Title: lta4h, Leukotriene A(4) hydrolase in Danio rerio [Q6NUX4]

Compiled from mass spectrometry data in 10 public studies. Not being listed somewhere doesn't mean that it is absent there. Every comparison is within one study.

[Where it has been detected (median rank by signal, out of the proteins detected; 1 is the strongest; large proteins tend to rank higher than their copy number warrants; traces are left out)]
gastrointestinal tract  no. 440 of 1700 (1 study)
larva  no. 880 of 6000 (1 study)
testis  no. 760 of 1100 (1 study)
ventricle  no. 1600 of 5000 (1 study)
atrium  no. 1700 of 5300 (1 study)
sperm  no. 1800 of 4700 (1 study)
embryo  no. 1000 of 1500 (1 study)
larval trunk  no. 2000 of 5700 (1 study)
endothelial cells  no. 1200 of 2000 (1 study)
liver  no. 2200 of 5200 (1 study)
PAC2 cells  no. 2700 of 6400 (1 study)